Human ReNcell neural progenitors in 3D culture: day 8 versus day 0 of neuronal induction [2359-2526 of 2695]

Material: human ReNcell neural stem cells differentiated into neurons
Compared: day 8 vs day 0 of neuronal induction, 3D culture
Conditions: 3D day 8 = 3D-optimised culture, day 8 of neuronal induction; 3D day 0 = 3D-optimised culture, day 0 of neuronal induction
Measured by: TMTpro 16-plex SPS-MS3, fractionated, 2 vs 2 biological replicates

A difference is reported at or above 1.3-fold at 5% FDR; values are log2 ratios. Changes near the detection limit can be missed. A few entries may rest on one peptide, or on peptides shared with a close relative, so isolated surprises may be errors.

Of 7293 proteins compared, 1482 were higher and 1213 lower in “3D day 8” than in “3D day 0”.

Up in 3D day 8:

| gene name | protein id | protein | log2 ratio | same direction in |
| --- | --- | --- | --- | --- |
| SYT1 | P21579 | Synaptotagmin-1 | +0.5 | 2/2 |
| HSPB1 | P04792 | Heat shock protein beta-1 | +0.5 | 2/2 |
| MOGS | Q13724 | Mannosyl-oligosaccharide glucosidase | +0.5 | 2/2 |
| ANKMY2 | Q8IV38 | Ankyrin repeat and MYND domain-containing protein 2 | +0.5 | 2/2 |
| SDF2 | Q99470 | Stromal cell-derived factor 2 | +0.5 | 2/2 |
| LYPLAL1 | Q5VWZ2 | Lysophospholipase-like protein 1 | +0.5 | 2/2 |
| TUFM | P49411 | Elongation factor Tu, mitochondrial | +0.5 | 2/2 |
| TIMP4 | Q99727 | Metalloproteinase inhibitor 4 | +0.5 | 2/2 |
| SCRN1 | Q12765 | Secernin-1 | +0.5 | 2/2 |
| ABCB10 | Q9NRK6 | ATP-binding cassette sub-family B member 10, mitochondrial | +0.5 | 2/2 |
| WIPI2 | Q9Y4P8 | WD repeat domain phosphoinositide-interacting protein 2 | +0.5 | 2/2 |
| AGK | Q53H12 | Acylglycerol kinase, mitochondrial | +0.5 | 2/2 |
| BCL2L12 | Q9HB09 | Bcl-2-like protein 12 | +0.5 | 2/2 |
| BPIFA3 | Q9BQP9 | BPI fold-containing family A member 3 | +0.5 | 2/2 |
| NT5C3A | Q9H0P0 | Cytosolic 5'-nucleotidase 3A | +0.5 | 2/2 |
| RIOX1 | Q9H6W3 | Ribosomal oxygenase 1 | +0.5 | 2/2 |
| FAM234A | Q9H0X4 | Protein FAM234A | +0.5 | 2/2 |
| DARS1 | P14868 | Aspartate--tRNA ligase, cytoplasmic | +0.5 | 2/2 |
| ARHGAP5 | Q13017 | Rho GTPase-activating protein 5 | +0.5 | 2/2 |
| SLC33A1 | O00400 | Acetyl-coenzyme A transporter 1 | +0.5 | 2/2 |
| SNX14 | Q9Y5W7 | Sorting nexin-14 | +0.5 | 2/2 |
| AIDA | Q96BJ3 | Axin interactor, dorsalization-associated protein | +0.5 | 2/2 |
| TRAPPC8 | Q9Y2L5 | Trafficking protein particle complex subunit 8 | +0.5 | 2/2 |
| DERL2 | Q9GZP9 | Derlin-2 | +0.5 | 2/2 |
| PIP4K2A | P48426 | Phosphatidylinositol 5-phosphate 4-kinase type-2 alpha | +0.5 | 2/2 |
| DTWD2 | Q8NBA8 | tRNA-uridine aminocarboxypropyltransferase 2 | +0.5 | 2/2 |
| GSTT2B | P0CG30 | Glutathione S-transferase theta-2B | +0.5 | 2/2 |
| CAPN5 | O15484 | Calpain-5 | +0.5 | 2/2 |
| VPS52 | Q8N1B4 | Vacuolar protein sorting-associated protein 52 homolog | +0.5 | 2/2 |
| GAN | Q9H2C0 | Gigaxonin | +0.5 | 2/2 |
| PKD2 | Q13563 | Polycystin-2 | +0.5 | 2/2 |
| C9orf72 | Q96LT7 | Guanine nucleotide exchange factor C9orf72 | +0.5 | 2/2 |
| ECHS1 | P30084 | Enoyl-CoA hydratase, mitochondrial | +0.5 | 2/2 |
| PFN2 | P35080 | Profilin-2 | +0.5 | 2/2 |
| GAREM2 | Q75VX8 | GRB2-associated and regulator of MAPK protein 2 | +0.5 | 2/2 |
| LRRC14 | Q15048 | Leucine-rich repeat-containing protein 14 | +0.5 | 2/2 |
| CHST11 | Q9NPF2 | Carbohydrate sulfotransferase 11 | +0.5 | 2/2 |
| DAB2IP | Q5VWQ8 | Disabled homolog 2-interacting protein | +0.5 | 2/2 |
| PDCD6IP | Q8WUM4 | Programmed cell death 6-interacting protein | +0.5 | 2/2 |
| PNPO | Q9NVS9 | Pyridoxine-5'-phosphate oxidase | +0.5 | 2/2 |
| RAB14 | P61106 | Ras-related protein Rab-14 | +0.5 | 2/2 |
| CKAP4 | Q07065 | Cytoskeleton-associated protein 4 | +0.5 | 2/2 |
| HYCC1 | Q9BYI3 | Hyccin | +0.5 | 2/2 |
| KAT2B | Q92831 | Histone acetyltransferase KAT2B | +0.5 | 2/2 |
| IDH3G | P51553 | Isocitrate dehydrogenase [NAD] subunit gamma, mitochondrial | +0.5 | 2/2 |
| ERGIC1 | Q969X5 | Endoplasmic reticulum-Golgi intermediate compartment protein 1 | +0.5 | 2/2 |
| RINT1 | Q6NUQ1 | RAD50-interacting protein 1 | +0.5 | 2/2 |
| RIC8B | Q9NVN3 | Chaperone Ric-8B | +0.5 | 2/2 |
| DENND1B | Q6P3S1 | DENN domain-containing protein 1B | +0.5 | 2/2 |
| POFUT2 | Q9Y2G5 | GDP-fucose protein O-fucosyltransferase 2 | +0.5 | 2/2 |
| PRPSAP1 | Q14558 | Phosphoribosyl pyrophosphate synthase-associated protein 1 | +0.5 | 2/2 |
| TMEM9B | Q9NQ34 | Transmembrane protein 9B | +0.5 | 2/2 |
| IFT46 | Q9NQC8 | Intraflagellar transport protein 46 homolog | +0.5 | 2/2 |
| PDP1 | Q9P0J1 | [Pyruvate dehydrogenase [acetyl-transferring]]-phosphatase 1, mitochondrial | +0.5 | 2/2 |
| SLC39A14 | Q15043 | Metal cation symporter ZIP14 | +0.5 | 2/2 |
| NF2 | P35240 | Merlin | +0.5 | 2/2 |
| LMAN2 | Q12907 | Vesicular integral-membrane protein VIP36 | +0.5 | 2/2 |
| DENND2B | P78524 | DENN domain-containing protein 2B | +0.5 | 2/2 |
| VPS53 | Q5VIR6 | Vacuolar protein sorting-associated protein 53 homolog | +0.5 | 2/2 |
| EXOC7 | Q9UPT5 | Exocyst complex component 7 | +0.5 | 2/2 |
| METTL9 | Q9H1A3 | Protein-L-histidine N-pros-methyltransferase | +0.5 | 2/2 |
| PSAT1 | Q9Y617 | Phosphoserine aminotransferase | +0.5 | 2/2 |
| SAR1B | Q9Y6B6 | Small COPII coat GTPase SAR1B | +0.5 | 2/2 |
| PGM3 | O95394 | Phosphoacetylglucosamine mutase | +0.5 | 2/2 |
| TMEM63A | O94886 | Mechanosensitive cation channel TMEM63A | +0.5 | 2/2 |
| UNC119 | Q13432 | Protein unc-119 homolog A | +0.5 | 2/2 |
| KIF21A | Q7Z4S6 | Kinesin-like protein KIF21A | +0.5 | 2/2 |
| FLOT1 | O75955 | Flotillin-1 | +0.5 | 2/2 |
| FAM81A | Q8TBF8 | Protein FAM81A | +0.5 | 2/2 |
| TRAPPC11 | Q7Z392 | Trafficking protein particle complex subunit 11 | +0.5 | 2/2 |
| FN3KRP | Q9HA64 | Ketosamine-3-kinase | +0.5 | 2/2 |
| MAP4K4 | O95819 | Mitogen-activated protein kinase kinase kinase kinase 4 | +0.5 | 2/2 |
| LPIN2 | Q92539 | Phosphatidate phosphatase LPIN2 | +0.5 | 2/2 |
| MON2 | Q7Z3U7 | Protein MON2 homolog | +0.5 | 2/2 |
| ISG15 | P05161 | Ubiquitin-like protein ISG15 | +0.5 | 2/2 |
| DGKZ | Q13574 | Diacylglycerol kinase zeta | +0.5 | 2/2 |
| DOCK4 | Q8N1I0 | Dedicator of cytokinesis protein 4 | +0.5 | 2/2 |
| QRSL1 | Q9H0R6 | Glutamyl-tRNA(Gln) amidotransferase subunit A, mitochondrial | +0.5 | 2/2 |
| UAP1L1 | Q3KQV9 | UDP-N-acetylhexosamine pyrophosphorylase-like protein 1 | +0.5 | 2/2 |
| GNAS | P63092 | Guanine nucleotide-binding protein G(s) subunit alpha isoforms short | +0.5 | 2/2 |
| ALKBH4 | Q9NXW9 | Alpha-ketoglutarate-dependent dioxygenase alkB homolog 4 | +0.5 | 2/2 |
| ACTR1B | P42025 | Beta-centractin | +0.5 | 2/2 |
| SPECC1 | Q5M775 | Cytospin-B | +0.5 | 2/2 |
| SNX21 | Q969T3 | Sorting nexin-21 | +0.5 | 2/2 |
| DHRS4 | Q9BTZ2 | Dehydrogenase/reductase SDR family member 4 | +0.5 | 2/2 |
| IARS2 | Q9NSE4 | Isoleucine--tRNA ligase, mitochondrial | +0.5 | 2/2 |
| PEX16 | Q9Y5Y5 | Peroxisomal membrane protein PEX16 | +0.5 | 2/2 |
| PDE4DIP | Q5VU43 | Myomegalin | +0.5 | 2/2 |
| CCNYL1 | Q8N7R7 | Cyclin-Y-like protein 1 | +0.5 | 2/2 |
| LONP1 | P36776 | Lon protease homolog, mitochondrial | +0.5 | 2/2 |
| RHOG | P84095 | Rho-related GTP-binding protein RhoG | +0.5 | 2/2 |
| SNX24 | Q9Y343 | Sorting nexin-24 | +0.5 | 2/2 |
| DLD | P09622 | Dihydrolipoyl dehydrogenase, mitochondrial | +0.5 | 2/2 |
| PCYT2 | Q99447 | Ethanolamine-phosphate cytidylyltransferase | +0.5 | 2/2 |
| PNPLA6 | Q8IY17 | Patatin-like phospholipase domain-containing protein 6 | +0.5 | 2/2 |
| ARL6 | Q9H0F7 | ADP-ribosylation factor-like protein 6 | +0.5 | 2/2 |
| ACSBG1 | Q96GR2 | Long-chain-fatty-acid--CoA ligase ACSBG1 | +0.5 | 2/2 |
| CRPPA | A4D126 | D-ribitol-5-phosphate cytidylyltransferase | +0.5 | 2/2 |
| PTPN11 | Q06124 | Tyrosine-protein phosphatase non-receptor type 11 | +0.5 | 2/2 |
| PLXNB2 | O15031 | Plexin-B2 | +0.5 | 2/2 |
| RHOC | P08134 | Rho-related GTP-binding protein RhoC | +0.5 | 2/2 |
| UBA7 | P41226 | Ubiquitin-like modifier-activating enzyme 7 | +0.5 | 2/2 |
| CCDC91 | Q7Z6B0 | Coiled-coil domain-containing protein 91 | +0.5 | 2/2 |
| LMCD1 | Q9NZU5 | LIM and cysteine-rich domains protein 1 | +0.5 | 2/2 |
| MT-ND5 | P03915 | NADH-ubiquinone oxidoreductase chain 5 | +0.5 | 2/2 |
| TCTN2 | Q96GX1 | Tectonic-2 | +0.5 | 2/2 |
| ACOT9 | Q9Y305 | Acyl-coenzyme A thioesterase 9, mitochondrial | +0.5 | 2/2 |
| ATP5F1B | P06576 | ATP synthase F(1) complex subunit beta, mitochondrial | +0.5 | 2/2 |
| SFXN4 | Q6P4A7 | Sideroflexin-4 | +0.5 | 2/2 |
| ADAM17 | P78536 | Disintegrin and metalloproteinase domain-containing protein 17 | +0.5 | 2/2 |
| P2RX4 | Q99571 | P2X purinoceptor 4 | +0.5 | 2/2 |
| APOL2 | Q9BQE5 | Apolipoprotein L2 | +0.5 | 2/2 |
| RUSF1 | Q96GQ5 | RUS family member 1 | +0.5 | 2/2 |
| NRAS | P01111 | GTPase NRas | +0.5 | 2/2 |
| TMEM192 | Q8IY95 | Transmembrane protein 192 | +0.5 | 2/2 |
| RUFY2 | Q8WXA3 | RUN and FYVE domain-containing protein 2 | +0.5 | 2/2 |
| CENPV | Q7Z7K6 | Centromere protein V | +0.5 | 2/2 |
| FADD | Q13158 | FAS-associated death domain protein | +0.5 | 2/2 |
| VWA5A | O00534 | von Willebrand factor A domain-containing protein 5A | +0.5 | 2/2 |
| FAF2 | Q96CS3 | FAS-associated factor 2 | +0.5 | 2/2 |
| ALG2 | Q9H553 | Alpha-1,3/1,6-mannosyltransferase ALG2 | +0.5 | 2/2 |
| RIC8A | Q9NPQ8 | Chaperone Ric-8A | +0.5 | 2/2 |
| LRRC8A | Q8IWT6 | Volume-regulated anion channel subunit LRRC8A | +0.5 | 2/2 |
| SACM1L | Q9NTJ5 | Phosphatidylinositol-3-phosphatase SAC1 | +0.5 | 2/2 |
| ITSN1 | Q15811 | Intersectin-1 | +0.5 | 2/2 |
| NPC2 | P61916 | NPC intracellular cholesterol transporter 2 | +0.5 | 2/2 |
| TM2D1 | Q9BX74 | TM2 domain-containing protein 1 | +0.5 | 2/2 |
| LANCL2 | Q9NS86 | LanC-like protein 2 | +0.5 | 2/2 |
| TBC1D9B | Q66K14 | TBC1 domain family member 9B | +0.5 | 2/2 |
| TENM3 | Q9P273 | Teneurin-3 | +0.5 | 2/2 |
| FAHD2A | Q96GK7 | Oxaloacetate tautomerase FAHD2A, mitochondrial | +0.5 | 2/2 |
| PGGT1B | P53609 | Geranylgeranyl transferase type-1 subunit beta | +0.5 | 2/2 |
| ARHGEF6 | Q15052 | Rho guanine nucleotide exchange factor 6 | +0.5 | 2/2 |
| ANO10 | Q9NW15 | Anoctamin-10 | +0.5 | 2/2 |

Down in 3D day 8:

| gene | protein id | protein name | log2 ratio | same direction in |
| --- | --- | --- | --- | --- |
| HDAC4 | P56524 | Histone deacetylase 4 | -0.4 | 2/2 |
| UTP23 | Q9BRU9 | rRNA-processing protein UTP23 homolog | -0.4 | 2/2 |
| ZNF318 | Q5VUA4 | Zinc finger protein 318 | -0.4 | 2/2 |
| GATAD2B | Q8WXI9 | Transcriptional repressor p66-beta | -0.4 | 2/2 |
| SRRT | Q9BXP5 | Serrate RNA effector molecule homolog | -0.4 | 2/2 |
| CDK10 | Q15131 | Cyclin-dependent kinase 10 | -0.4 | 2/2 |
| MSH2 | P43246 | DNA mismatch repair protein Msh2 | -0.4 | 2/2 |
| FAM25G | B3EWG6 | Protein FAM25G | -0.4 | 2/2 |
| MRPL50 | Q8N5N7 | Large ribosomal subunit protein mL50 | -0.4 | 2/2 |
| CDK12 | Q9NYV4 | Cyclin-dependent kinase 12 | -0.4 | 2/2 |
| HMGXB4 | Q9UGU5 | HMG domain-containing protein 4 | -0.4 | 2/2 |
| HELZ | P42694 | Probable helicase with zinc finger domain | -0.4 | 2/2 |
| TKT | P29401 | Transketolase | -0.4 | 2/2 |
| AFDN | P55196 | Afadin | -0.4 | 2/2 |
| MRPL45 | Q9BRJ2 | Large ribosomal subunit protein mL45 | -0.4 | 2/2 |
| HDLBP | Q00341 | Vigilin | -0.4 | 2/2 |
| SMN1 | Q16637 | Survival motor neuron protein | -0.4 | 2/2 |
| FHOD1 | Q9Y613 | FH1/FH2 domain-containing protein 1 | -0.4 | 2/2 |
| PSMB5 | P28074 | Proteasome subunit beta type-5 | -0.4 | 2/2 |
| RPS18 | P62269 | Small ribosomal subunit protein uS13 | -0.4 | 2/2 |
| RPL10A | P62906 | Large ribosomal subunit protein uL1 | -0.4 | 2/2 |
| CCNT1 | O60563 | Cyclin-T1 | -0.4 | 2/2 |
| SLC35B2 | Q8TB61 | Adenosine 3'-phospho 5'-phosphosulfate transporter 1 | -0.4 | 2/2 |
| NAT14 | Q8WUY8 | Probable N-acetyltransferase 14 | -0.4 | 2/2 |
| KARS1 | Q15046 | Lysine--tRNA ligase | -0.4 | 2/2 |
| CUX1 | P39880 | Homeobox protein cut-like 1 | -0.4 | 2/2 |
| PSMA6 | P60900 | Proteasome subunit alpha type-6 | -0.4 | 2/2 |
| SCYL2 | Q6P3W7 | SCY1-like protein 2 | -0.4 | 2/2 |
| RANBP2 | P49792 | E3 SUMO-protein ligase RanBP2 | -0.4 | 2/2 |
| PTK2 | Q05397 | Focal adhesion kinase 1 | -0.4 | 2/2 |
| TIAL1 | Q01085 | Nucleolysin TIAR | -0.4 | 2/2 |
| MGME1 | Q9BQP7 | Mitochondrial genome maintenance exonuclease 1 | -0.4 | 2/2 |
| EIF2S3 | P41091 | Eukaryotic translation initiation factor 2 subunit 3 | -0.4 | 2/2 |
| TASOR2 | Q5VWN6 | Protein TASOR 2 | -0.4 | 2/2 |